Rattus norvegicus Rpl28l4 (Large ribosomal subunit protein eL28)

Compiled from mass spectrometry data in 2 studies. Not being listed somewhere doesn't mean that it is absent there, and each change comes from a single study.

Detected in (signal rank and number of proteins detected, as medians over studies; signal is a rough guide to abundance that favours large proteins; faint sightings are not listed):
  INS-1E cells; no. 420 of 10000 (1 study)
  PC12 cells; no. 630 of 3900 (1 study)

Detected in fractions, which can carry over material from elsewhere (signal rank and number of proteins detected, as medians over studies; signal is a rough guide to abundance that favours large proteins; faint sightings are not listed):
  INS-1E cells, membranes; no. 340 of 9300 (1 study)
  INS-1E cells, nucleus; no. 430 of 9300 (1 study)
  INS-1E cells, cytoplasm; no. 680 of 6800 (1 study)

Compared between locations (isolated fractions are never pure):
  cytoplasm vs total lysate, in Rattus norvegicus INS-1E cells: 1.7× lower (n=3)
  nucleus vs total lysate, in Rattus norvegicus INS-1E cells: 1.6× higher (n=3)